# Proteins co-purifying with endogenously tagged Tnrc6a from RNase-treated mouse embryonic stem cell lysates

Tnrc6a, also called GW182, is a scaffold protein that binds Argonaute proteins and recruits deadenylase and decapping complexes to silence microRNA target mRNAs. Here Tnrc6a was tagged at its endogenous locus in mouse embryonic stem cells and immunoprecipitated through the tag, and the same procedure was run on control cells. Lysates were treated with RNase A, so proteins that co-purify only by sharing bound RNA should be lost and mainly direct or protein-mediated partners should remain.

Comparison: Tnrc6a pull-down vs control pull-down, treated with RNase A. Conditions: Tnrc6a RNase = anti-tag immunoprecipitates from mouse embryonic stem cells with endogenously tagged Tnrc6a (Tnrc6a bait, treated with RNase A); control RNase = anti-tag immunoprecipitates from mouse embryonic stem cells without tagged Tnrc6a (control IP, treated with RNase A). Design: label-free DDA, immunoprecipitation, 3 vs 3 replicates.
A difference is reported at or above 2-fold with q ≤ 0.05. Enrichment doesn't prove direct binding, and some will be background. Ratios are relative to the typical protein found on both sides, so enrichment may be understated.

Of 953 proteins tested, 1 was enriched.

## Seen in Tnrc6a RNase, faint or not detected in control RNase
  Tnrc6a  3/3 replicates

The bait Tnrc6a is the only protein that stands out, and it was not detected in the control pull-downs. No other protein separated from the background in this comparison, so known Tnrc6a partners such as Argonautes are not shown as enriched here, and that should not be read as evidence that they fail to bind.